Protein content of normal human breast tissue from reduction surgery (1 to 238 of 2621)

Normal breast tissue was taken from women having breast-reduction surgery who had no personal or family history of breast or ovarian cancer. The tissue was lysed whole, without separating epithelium from stroma, and digested peptides were fractionated before label-free mass spectrometry. Adult breast is mostly fat and connective tissue, with relatively few ducts and lobules.

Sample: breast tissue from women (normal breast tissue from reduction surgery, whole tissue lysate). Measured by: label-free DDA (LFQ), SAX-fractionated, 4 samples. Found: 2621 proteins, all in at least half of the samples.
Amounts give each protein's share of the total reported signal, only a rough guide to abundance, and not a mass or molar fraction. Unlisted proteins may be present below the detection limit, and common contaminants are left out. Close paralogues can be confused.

1. ALB – Albumin | 24%
2. HBB – Hemoglobin subunit beta | 10%
3. HBA1 – Hemoglobin subunit alpha | 7%
4. IGHG1 – Immunoglobulin heavy constant gamma 1 | 1.9%
5. ACTB – Actin, cytoplasmic 1 | 1.7%
6. COL6A3 – Collagen alpha-3(VI) chain | 1.7%
7. VIM – Vimentin | 1.5%
8. APOA1 – Apolipoprotein A-I | 1.3%
9. ANXA2/ANXA2P2 – Annexin A2 | 1.2%
10. TF – Serotransferrin | 1.2%
11. FABP4 – Fatty acid-binding protein, adipocyte | 1%
12. IGKC – Immunoglobulin kappa constant | 1%
13. ADH1B – All-trans-retinol dehydrogenase [NAD(+)] ADH1B | 0.85%
14. YWHAZ – 14-3-3 protein zeta/delta | 0.74%
15. C3 – Complement C3 | 0.69%
16. POSTN – Periostin | 0.68%
17. SERPINA1 – Alpha-1-antitrypsin | 0.66%
18. MYH9 – Myosin-9 | 0.65%
19. LUM – Lumican | 0.64%
20. A2M – Alpha-2-macroglobulin | 0.61%
21. AHNAK – Neuroblast differentiation-associated protein AHNAK | 0.59%
22. HP – Haptoglobin | 0.57%
23. FLNA – Filamin-A | 0.45%
24. IGHA1 – Immunoglobulin heavy constant alpha 1 | 0.45%
25. HBD – Hemoglobin subunit delta | 0.43%
26. IGLC2/IGLC6 – Immunoglobulin lambda constant 2 | 0.41%
27. PPIA – Peptidyl-prolyl cis-trans isomerase A | 0.38%
28. COL6A1 – Collagen alpha-1(VI) chain | 0.38%
29. HPX – Hemopexin | 0.37%
30. ENO1 – Alpha-enolase | 0.36%
31. PLIN1 – Perilipin-1 | 0.36%
32. SFN – 14-3-3 protein sigma | 0.36%
33. ANXA1 – Annexin A1 | 0.35%
34. CA1 – Carbonic anhydrase 1 | 0.34%
35. COL14A1 – Collagen alpha-1(XIV) chain | 0.34%
36. FGG – Fibrinogen gamma chain | 0.33%
37. FASN – Fatty acid synthase | 0.31%
38. TUBA1A/TUBA3E – Tubulin alpha-1A chain | 0.3%
39. GPD1 – Glycerol-3-phosphate dehydrogenase [NAD(+)], cytoplasmic | 0.29%
40. ANK2 – Ankyrin-2 | 0.29%
41. ANXA6 – Annexin A6 | 0.29%
42. TUBB4B – Tubulin beta-4B chain | 0.28%
43. TKT – Transketolase | 0.28%
44. COL6A2 – Collagen alpha-2(VI) chain | 0.28%
45. GAPDH – Glyceraldehyde-3-phosphate dehydrogenase | 0.28%
46. LMNA – Prelamin-A/C | 0.27%
47. CAVIN1 – Caveolae-associated protein 1 | 0.26%
48. YWHAE – 14-3-3 protein epsilon | 0.26%
49. AOC3 – Amine oxidase [copper-containing] 3 | 0.26%
50. IGHG2 – Immunoglobulin heavy constant gamma 2 | 0.25%
51. HSP90AB1 – Heat shock protein HSP 90-beta | 0.24%
52. BGN – Biglycan | 0.24%
53. LGALS1 – Galectin-1 | 0.24%
54. ATP5F1B – ATP synthase F(1) complex subunit beta, mitochondrial | 0.23%
55. ALDOA – Fructose-bisphosphate aldolase A | 0.22%
56. IGHG3 – Immunoglobulin heavy constant gamma 3 | 0.22%
57. FBN1 – Fibrillin-1 | 0.21%
58. ALDH2 – Aldehyde dehydrogenase, mitochondrial | 0.21%
59. ACSL1 – Long-chain-fatty-acid--CoA ligase 1 | 0.21%
60. PLIN4 – Perilipin-4 | 0.2%
61. PGK1 – Phosphoglycerate kinase 1 | 0.2%
62. P4HB – Protein disulfide-isomerase | 0.2%
63. ACTN1 – Alpha-actinin-1 | 0.2%
64. GSN – Gelsolin | 0.19%
65. EHD2 – EH domain-containing protein 2 | 0.19%
66. TLN1 – Talin-1 | 0.19%
67. ACTN4 – Alpha-actinin-4 | 0.19%
68. ANXA5 – Annexin A5 | 0.19%
69. PRDX2 – Peroxiredoxin-2 | 0.18%
70. FGA – Fibrinogen alpha chain | 0.18%
71. CP – Ceruloplasmin | 0.18%
72. H4C1 – Histone H4 | 0.18%
73. FN1 – Fibronectin | 0.17%
74. HSPA1B/HSPA1A – Heat shock 70 kDa protein 1B | 0.17%
75. FGB – Fibrinogen beta chain | 0.17%
76. SPTAN1 – Spectrin alpha chain, non-erythrocytic 1 | 0.17%
77. LDHB – L-lactate dehydrogenase B chain | 0.17%
78. APOB – Apolipoprotein B-100 | 0.16%
79. CFL1 – Cofilin-1 | 0.16%
80. ATP5F1A – ATP synthase F(1) complex subunit alpha, mitochondrial | 0.16%
81. TPI1 – Triosephosphate isomerase | 0.16%
82. HSPA8 – Heat shock cognate 71 kDa protein | 0.15%
83. FLNB – Filamin-B | 0.15%
84. HSPA5 – Endoplasmic reticulum chaperone BiP | 0.15%
85. DCN – Decorin | 0.15%
86. VCL – Vinculin | 0.15%
87. CD36 – Platelet glycoprotein 4 | 0.15%
88. TMSB4X – Thymosin beta-4 | 0.14%
89. SERPINA3 – Alpha-1-antichymotrypsin | 0.14%
90. EEF1A1/EEF1A1P5 – Elongation factor 1-alpha 1 | 0.14%
91. PLEC – Plectin | 0.14%
92. HSP90B1 – Endoplasmin | 0.14%
93. APOA4 – Apolipoprotein A-IV | 0.14%
94. MDH1 – Malate dehydrogenase, cytoplasmic | 0.14%
95. C4A – Complement C4-A | 0.13%
96. PKM – Pyruvate kinase PKM | 0.13%
97. COL12A1 – Collagen alpha-1(XII) chain | 0.13%
98. MYO1C – Unconventional myosin-Ic | 0.13%
99. SLC4A1 – Band 3 anion transport protein | 0.13%
100. RPS27A/UBB/UBC – Ubiquitin-ribosomal protein eS31 fusion protein | 0.13%
101. PGAM1 – Phosphoglycerate mutase 1 | 0.12%
102. CALM3/CALM2/CALM1 – Calmodulin-3 | 0.12%
103. SPTBN1 – Spectrin beta chain, non-erythrocytic 1 | 0.12%
104. MYL6 – Myosin light polypeptide 6 | 0.12%
105. APOH – Beta-2-glycoprotein 1 | 0.11%
106. H2AC14/H2AC12/H2AJ/… – Histone H2A type 1-J | 0.11%
107. PRDX1 – Peroxiredoxin-1 | 0.11%
108. TUBB – Tubulin beta chain | 0.11%
109. LDHA – L-lactate dehydrogenase A chain | 0.11%
110. GDI2 – Rab GDP dissociation inhibitor beta | 0.11%
111. HSPD1 – 60 kDa heat shock protein, mitochondrial | 0.11%
112. MSN – Moesin | 0.11%
113. MDH2 – Malate dehydrogenase, mitochondrial | 0.11%
114. VCP – Transitional endoplasmic reticulum ATPase | 0.11%
115. IGHM – Immunoglobulin heavy constant mu | 0.1%
116. CAP1 – Adenylyl cyclase-associated protein 1 | 0.1%
117. PRDX6 – Peroxiredoxin-6 | 0.1%
118. GC – Vitamin D-binding protein | 0.1%
119. UBA1 – Ubiquitin-like modifier-activating enzyme 1 | 0.1%
120. PDIA3 – Protein disulfide-isomerase A3 | 0.1%
121. EPHX1 – Epoxide hydrolase 1 | 0.1%
122. HADHA – Trifunctional enzyme subunit alpha, mitochondrial | 0.096%
123. KNG1 – Kininogen-1 | 0.095%
124. HSPB1 – Heat shock protein beta-1 | 0.093%
125. CLTC – Clathrin heavy chain 1 | 0.091%
126. IGHG4 – Immunoglobulin heavy constant gamma 4 | 0.088%
127. PEBP1 – Phosphatidylethanolamine-binding protein 1 | 0.087%
128. ASPN – Asporin | 0.086%
129. ITIH1 – Inter-alpha-trypsin inhibitor heavy chain H1 | 0.085%
130. AHSG – Alpha-2-HS-glycoprotein | 0.085%
131. UGP2 – UTP--glucose-1-phosphate uridylyltransferase | 0.083%
132. VCAN – Versican core protein | 0.083%
133. F13A1 – Coagulation factor XIII A chain | 0.082%
134. BAIAP2 – BAR/IMD domain-containing adapter protein 2 | 0.081%
135. IQGAP1 – Ras GTPase-activating-like protein IQGAP1 | 0.08%
136. DYNC1H1 – Cytoplasmic dynein 1 heavy chain 1 | 0.078%
137. ITIH2 – Inter-alpha-trypsin inhibitor heavy chain H2 | 0.078%
138. CA2 – Carbonic anhydrase 2 | 0.078%
139. H2BC13/H2BC14/H2BC15/… – Histone H2B type 1-L | 0.077%
140. PRELP – Prolargin | 0.076%
141. GLUD1 – Glutamate dehydrogenase 1, mitochondrial | 0.074%
142. SERPINF1 – Pigment epithelium-derived factor | 0.074%
143. H1-2 – Histone H1.2 | 0.074%
144. SELENBP1 – Methanethiol oxidase | 0.073%
145. TTR – Transthyretin | 0.072%
146. KRT8 – Keratin, type II cytoskeletal 8 | 0.072%
147. ALDH1A1 – Aldehyde dehydrogenase 1A1 | 0.072%
148. CTSD – Cathepsin D | 0.071%
149. KRT19 – Keratin, type I cytoskeletal 19 | 0.071%
150. CFB – Complement factor B | 0.071%
151. HSPG2 – Basement membrane-specific heparan sulfate proteoglycan core protein | 0.07%
152. LCP1 – Plastin-2 | 0.069%
153. IDH1 – Isocitrate dehydrogenase [NADP] cytoplasmic | 0.068%
154. EEF2 – Elongation factor 2 | 0.068%
155. PFN1 – Profilin-1 | 0.068%
156. SERPINH1 – Serpin H1 | 0.067%
157. LIPE – Hormone-sensitive lipase | 0.067%
158. LAMB2 – Laminin subunit beta-2 | 0.065%
159. ARHGDIA – Rho GDP-dissociation inhibitor 1 | 0.065%
160. MAOA – Amine oxidase [flavin-containing] A | 0.064%
161. ORM1 – Alpha-1-acid glycoprotein 1 | 0.064%
162. CFH – Complement factor H | 0.064%
163. TALDO1 – Transaldolase | 0.063%
164. SPTA1 – Spectrin alpha chain, erythrocytic 1 | 0.063%
165. FHL1 – Four and a half LIM domains protein 1 | 0.061%
166. HSPA9 – Stress-70 protein, mitochondrial | 0.061%
167. PARK7 – Parkinson disease protein 7 | 0.059%
168. ALDOC – Fructose-bisphosphate aldolase C | 0.059%
169. ACO2 – Aconitate hydratase, mitochondrial | 0.058%
170. FABP5 – Fatty acid-binding protein 5 | 0.057%
171. CAT – Catalase | 0.057%
172. METTL2A/METTL2B – tRNA N(3)-cytidine methyltransferase METTL2A | 0.057%
173. H3-3A/H3C15/H3-4/… – Histone H3.3 | 0.057%
174. HSP90AA1 – Heat shock protein HSP 90-alpha | 0.056%
175. CAPNS1 – Calpain small subunit 1 | 0.055%
176. ECHS1 – Enoyl-CoA hydratase, mitochondrial | 0.054%
177. CALR – Calreticulin | 0.054%
178. CYB5A – Cytochrome b5 | 0.054%
179. ACTR3 – Actin-related protein 3 | 0.053%
180. CRYAB – Alpha-crystallin B chain | 0.053%
181. PGM1 – Phosphoglucomutase-1 | 0.052%
182. LAMC1 – Laminin subunit gamma-1 | 0.052%
183. BLVRB – Flavin reductase (NADPH) | 0.051%
184. RAB1A – Ras-related protein Rab-1A | 0.05%
185. ANK1 – Ankyrin-1 | 0.05%
186. DPYSL2 – Dihydropyrimidinase-related protein 2 | 0.05%
187. TUFM – Elongation factor Tu, mitochondrial | 0.049%
188. SERPINC1 – Antithrombin-III | 0.048%
189. WDR1 – WD repeat-containing protein 1 | 0.048%
190. PGD – 6-phosphogluconate dehydrogenase, decarboxylating | 0.048%
191. FBLN1 – Fibulin-1 | 0.048%
192. TMSB10 – Thymosin beta-10 | 0.048%
193. IGKV2-40/IGKV2D-40/IGKV2-28/… – Immunoglobulin kappa variable 2-40 | 0.047%
194. RPS3 – Small ribosomal subunit protein uS3 | 0.047%
195. SPTB – Spectrin beta chain, erythrocytic | 0.046%
196. MCAM – Cell surface glycoprotein MUC18 | 0.046%
197. GPI – Glucose-6-phosphate isomerase | 0.045%
198. MGST1 – Microsomal glutathione S-transferase 1 | 0.044%
199. RNH1 – Ribonuclease inhibitor | 0.043%
200. HNRNPK – Heterogeneous nuclear ribonucleoprotein K | 0.043%
201. VDAC1 – Non-selective voltage-gated ion channel VDAC1 | 0.043%
202. SEPTIN2 – Septin-2 | 0.043%
203. GNAI2 – Guanine nucleotide-binding protein G(i) subunit alpha-2 | 0.042%
204. KRT7 – Keratin, type II cytoskeletal 7 | 0.042%
205. ETFA – Electron transfer flavoprotein subunit alpha, mitochondrial | 0.042%
206. CAPG – Macrophage-capping protein | 0.042%
207. GSTP1 – Glutathione S-transferase P | 0.042%
208. LGALS3BP – Galectin-3-binding protein | 0.042%
209. SERPING1 – Plasma protease C1 inhibitor | 0.041%
210. YWHAB – 14-3-3 protein beta/alpha | 0.041%
211. NCL – Nucleolin | 0.041%
212. PPIB – Peptidyl-prolyl cis-trans isomerase B | 0.041%
213. PRXL2A – Peroxiredoxin-like 2A | 0.04%
214. ITGB1 – Integrin beta-1 | 0.04%
215. FTL – Ferritin light chain | 0.04%
216. AZGP1 – Zinc-alpha-2-glycoprotein | 0.039%
217. ACADVL – Very long-chain specific acyl-CoA dehydrogenase, mitochondrial | 0.039%
218. AMBP – Protein AMBP | 0.039%
219. IDH2 – Isocitrate dehydrogenase [NADP], mitochondrial | 0.039%
220. COL1A1 – Collagen alpha-1(I) chain | 0.038%
221. TGFBI – Transforming growth factor-beta-induced protein ig-h3 | 0.038%
222. HNRNPA2B1 – Heterogeneous nuclear ribonucleoproteins A2/B1 | 0.038%
223. PCBP1 – Poly(rC)-binding protein 1 | 0.038%
224. CANX – Calnexin | 0.038%
225. APOE – Apolipoprotein E | 0.038%
226. CS – Citrate synthase, mitochondrial | 0.038%
227. TAGLN2 – Transgelin-2 | 0.038%
228. RTN4 – Reticulon-4 | 0.038%
229. FH – Fumarate hydratase, mitochondrial | 0.037%
230. YWHAG – 14-3-3 protein gamma | 0.037%
231. ACAT1 – Acetyl-CoA acetyltransferase, mitochondrial | 0.037%
232. XRCC6 – X-ray repair cross-complementing protein 6 | 0.037%
233. CCT3 – T-complex protein 1 subunit gamma | 0.037%
234. NIF3L1 – NIF3-like protein 1 | 0.036%
235. CCT2 – T-complex protein 1 subunit beta | 0.036%
236. SAFB – Scaffold attachment factor B1 | 0.036%
237. DPYSL3 – Dihydropyrimidinase-related protein 3 | 0.036%
238. CAPZA1 – F-actin-capping protein subunit alpha-1 | 0.036%

The most abundant proteins come from plasma and blood cells (albumin, hemoglobin chains, immunoglobulins, transferrin, complement C3), as expected for a vascularised tissue lysed with its blood. Adipocyte proteins (FABP4, perilipin-1, ADH1B, GPD1, AOC3) and stromal matrix proteins (collagen VI chains, lumican, periostin) are also prominent, reflecting the fatty, fibrous make-up of normal breast. Epithelial proteins such as 14-3-3 sigma (SFN) rank lower, so this list describes the whole gland rather than breast epithelium alone.